**NF1, Neurofibromin in Gallus gallus [A0A1D5P310]**

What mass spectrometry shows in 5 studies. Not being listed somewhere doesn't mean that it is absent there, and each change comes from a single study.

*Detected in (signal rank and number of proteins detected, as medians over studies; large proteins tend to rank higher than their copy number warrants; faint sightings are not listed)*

liver | no. 340 of 5300 (1 study)
brain | no. 2200 of 6300 (1 study)
bursa of Fabricius (Gallus gallus with Reticuloendotheliosis virus) | no. 3200 of 5600 (1 study)
chondrogenic micromass culture | no. 3900 of 5900 (1 study)

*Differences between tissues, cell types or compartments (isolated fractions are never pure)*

migrasomes (collagen) vs cell body — Gallus gallus embryo cells — 1.5x higher (n=3)